Title: Transcription factor SOX-13 (Sox13) in Mus musculus

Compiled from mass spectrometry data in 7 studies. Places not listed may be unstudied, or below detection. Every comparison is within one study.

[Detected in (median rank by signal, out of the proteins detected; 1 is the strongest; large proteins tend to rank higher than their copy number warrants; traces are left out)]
• right ventricle; no. 1800 of 4900 (1 study)
• forebrain; no. 4800 of 7600 (1 study)
• glomeruli; no. 5700 of 9700 (1 study)

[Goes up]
• 120 h vs 0 h — mouse embryonic stem cell-derived gastruloids — quantified only in 120 h (n=3)
• 4 weeks vs 1 week of age — kidney of C57BL/6J mice — 1.8× (n=10)

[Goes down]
• CRM12 C. rodentium-attached cells (6 dpi) vs uninfected — EpCAM+ colonic epithelial cells sorted from distal colon of C57BL/6 mice — 1.3× (n=3)

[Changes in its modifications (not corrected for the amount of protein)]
• S378 phosphorylation (Q04891): HBSS starvation (1 h) vs fed DMEM, in ULK1-re-expressing cells — ULK1/ULK2 double knockout mouse embryonic fibroblasts — 1.6× lower (n=5)